## Peptidyl-prolyl cis-trans isomerase (PA3717), Pseudomonas aeruginosa [Q9HXS4]

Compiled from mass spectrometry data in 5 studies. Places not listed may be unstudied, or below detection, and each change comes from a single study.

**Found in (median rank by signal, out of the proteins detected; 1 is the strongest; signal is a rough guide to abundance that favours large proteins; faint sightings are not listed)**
- cultured cells  #2000 of 3800 (4 studies, 1700 to 2300)

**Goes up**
- oxaborole-resistant mutant 7 vs wild type [Pseudomonas aeruginosa cultured in LB medium to early stationary phase]: 1.7x (n=4)
- oxaborole-resistant mutant 10 vs wild type [Pseudomonas aeruginosa cultured in LB medium to early stationary phase]: 1.8x (n=4)
- oxaborole-resistant mutant 11 vs wild type [Pseudomonas aeruginosa cultured in LB medium to early stationary phase]: 1.7x (n=4)

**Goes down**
- carbenicillin (4 h) vs untreated 4 h control [Pseudomonas aeruginosa clinical isolate LESB58 grown in cation-adjusted Mueller-Hinton broth]: 3.2x (n=4)
- piperacillin (4 h) vs untreated 4 h control [Pseudomonas aeruginosa clinical isolate LESB58 grown in cation-adjusted Mueller-Hinton broth]: 3.1x (n=4)